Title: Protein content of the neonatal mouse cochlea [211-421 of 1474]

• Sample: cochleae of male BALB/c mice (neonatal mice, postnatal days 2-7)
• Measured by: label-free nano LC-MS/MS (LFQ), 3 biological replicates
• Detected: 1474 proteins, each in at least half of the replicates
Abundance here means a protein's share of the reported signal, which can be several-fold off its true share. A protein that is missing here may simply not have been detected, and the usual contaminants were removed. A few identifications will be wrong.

symbol	share (%)	seen_in
Fbxo2	0.083	3/3
Wdr1	0.082	3/3
Syncrip	0.082	3/3
Gstp1/Gstp2	0.081	3/3
Rps19	0.08	3/3
Phb1	0.08	3/3
Fus	0.08	3/3
Septin2	0.078	3/3
Col2a1	0.078	3/3
Naca	0.078	3/3
Eef1b	0.077	3/3
Nucb1	0.077	3/3
Anp32a	0.076	3/3
Dstn	0.075	3/3
Col11a2	0.075	3/3
Rpl7a	0.075	3/3
Myh10	0.075	3/3
Phgdh	0.074	3/3
Col14a1	0.073	3/3
Thbs1	0.073	3/3
Stip1	0.073	3/3
Ranbp1	0.073	3/3
Idh2	0.072	3/3
Ywhag	0.072	3/3
Rps3a	0.072	3/3
Rps3	0.071	3/3
Fkbp10	0.071	3/3
Hdlbp	0.07	3/3
Kng1	0.07	3/3
Nme2	0.07	3/3
Ganab	0.069	3/3
Cct8	0.069	3/3
Ogn	0.069	3/3
Serpina1b/Serpina1e	0.068	3/3
Ywhah	0.068	3/3
H1-2	0.067	3/3
Sparc	0.067	3/3
Rnh1	0.067	3/3
Ugdh	0.067	3/3
Taldo1	0.067	3/3
Hspa4	0.067	3/3
Etfa	0.067	3/3
Dbi	0.066	3/3
Cct3	0.066	3/3
Septin11	0.066	3/3
Ybx1	0.066	3/3
Rbbp4	0.066	3/3
P4ha1	0.065	3/3
Psmc3	0.065	3/3
Clic1	0.065	3/3
Nid1	0.065	3/3
Apoe	0.065	3/3
Cox5a	0.065	3/3
Rps18	0.064	3/3
Capza2	0.064	3/3
Dctn2	0.064	3/3
Ddx39b/Ddx39a	0.064	3/3
Myl12b	0.063	3/3
Ahcy	0.063	3/3
Tecta	0.062	3/3
Atp5pd	0.062	3/3
Psma7	0.062	3/3
Uchl1	0.062	3/3
Nsfl1c	0.061	3/3
Srsf3	0.061	3/3
Psma5	0.061	3/3
Hnrnpa0	0.061	3/3
Prpf19	0.06	3/3
Psma2	0.06	3/3
Hint1	0.06	3/3
Glud1	0.06	3/3
Skp1	0.059	3/3
Hmgb2	0.059	3/3
Map4	0.059	3/3
Oat	0.058	3/3
Rps17	0.058	3/3
Akap12	0.058	3/3
Psap	0.058	3/3
Tpm3	0.057	3/3
Ddah2	0.057	3/3
Akr1b1	0.057	3/3
Actr3	0.057	3/3
Ctsb	0.057	3/3
Cndp2	0.056	3/3
Cap1	0.056	3/3
Psma6	0.056	3/3
Ppa1	0.056	3/3
Ca2	0.055	3/3
Rbmxl1	0.055	3/3
Snd1	0.055	3/3
Rps20	0.055	3/3
Mtpn	0.054	3/3
Ppp2r1a	0.054	3/3
Rps2	0.053	3/3
Vcl	0.053	3/3
Fubp1	0.053	3/3
Ddt	0.053	3/3
Anxa1	0.052	3/3
Ube2n	0.052	3/3
Tpm2	0.051	3/3
Cox6b1	0.05	3/3
Got2	0.05	3/3
Gnb2	0.05	3/3
Actn1	0.05	3/3
Tmsb4x	0.05	3/3
Psmc4	0.05	3/3
Rps21	0.05	3/3
Hyou1	0.049	3/3
Rpl4	0.049	3/3
St13	0.049	3/3
Etfb	0.048	3/3
Uqcrc1	0.048	3/3
Psma1	0.048	3/3
Rps4x	0.048	3/3
Col11a1	0.048	3/3
Atp6v1b2	0.048	3/3
Atp5po	0.048	3/3
Matn3	0.047	3/3
Gpi	0.047	3/3
Rps14	0.047	3/3
Echs1	0.047	3/3
Psmd4	0.047	3/3
Uqcrc2	0.046	3/3
Capza1	0.046	3/3
Ptges3	0.046	3/3
Pa2g4	0.046	3/3
Rpl23a	0.046	3/3
Col9a1	0.045	3/3
Otub1	0.045	3/3
Snx2	0.045	3/3
Rcn2	0.045	3/3
Acaa2	0.045	3/3
Ddx3x/D1Pas1	0.045	3/3
H2az2/H2az1	0.045	3/3
Sdha	0.045	3/3
Ruvbl1	0.045	3/3
Clta	0.044	3/3
Rpl3	0.044	3/3
Gsta4	0.043	3/3
Rpl6	0.043	3/3
Cct4	0.043	3/3
Psmc6	0.043	3/3
Phb2	0.043	3/3
S100a11	0.043	3/3
Glod4	0.043	3/3
Fabp5	0.042	3/3
Dld	0.042	3/3
Esd	0.042	3/3
Mapre1	0.042	3/3
Txnl1	0.042	3/3
Hadha	0.042	3/3
Atic	0.042	3/3
Psmc2	0.041	3/3
Lcp1	0.041	3/3
Rpl30	0.041	3/3
Gpx1	0.04	3/3
Rps11	0.04	3/3
C3	0.04	3/3
Cbr1	0.04	3/3
Srsf7	0.04	3/3
Sarnp	0.04	3/3
Ppic	0.04	3/3
Arpc5	0.04	3/3
Sf3a1	0.04	3/3
Lmnb2	0.04	3/3
Fkbp1a	0.04	3/3
Dynlrb1	0.039	3/3
Rpl9	0.039	3/3
Acot1	0.039	3/3
Tufm	0.039	3/3
Arf1/Arf3/Arf2	0.039	3/3
Erp29	0.039	3/3
Atp5pf	0.039	3/3
Hsd17b10	0.039	3/3
Usp5	0.039	3/3
Gstm1	0.039	3/3
Cmpk1	0.039	3/3
Rps13	0.039	3/3
Psmb4	0.039	3/3
Actb	0.038	2/3
Rpl13	0.038	3/3
Erp44	0.038	3/3
P3h1	0.038	3/3
Rps27a/Uba52/Ubb/…	0.038	3/3
Cope	0.037	3/3
Blvrb	0.037	3/3
Aldoc	0.037	3/3
Plin3	0.037	3/3
Srm	0.037	3/3
Rpl21	0.037	3/3
Lrpap1	0.036	3/3
Ddx17	0.036	3/3
Apoh	0.036	3/3
Rps16	0.036	3/3
Psma4	0.036	3/3
Rpl23	0.036	3/3
Snu13	0.036	3/3
Ruvbl2	0.035	3/3
Rps28	0.035	3/3
Alad	0.035	3/3
Lamc1	0.035	3/3
Atp5f1c	0.035	3/3
Snx3	0.035	3/3
Txn	0.035	3/3
Tmpo	0.035	3/3
Hdgf	0.035	3/3
Sec31a	0.034	3/3
Atp6v1a	0.034	3/3
Arcn1	0.034	3/3
Cotl1	0.034	3/3
Acp5	0.034	3/3